## Cavia porcellus FHOD1 Uncharacterized protein [A0A286Y1M2]

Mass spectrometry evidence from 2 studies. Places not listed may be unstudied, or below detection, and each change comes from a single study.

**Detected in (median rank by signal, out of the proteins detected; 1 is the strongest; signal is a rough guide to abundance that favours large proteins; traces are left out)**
- choroid	no. 2300 of 6700 (1 study)
- sclera	no. 3200 of 6100 (1 study)

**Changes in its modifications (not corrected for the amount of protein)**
- S370 phosphorylation (XP_013010291.1): left ventricle free wall of guinea pig hearts; aortic constriction plus isoproterenol heart failure vs sham control: 1.7-fold higher (n=4)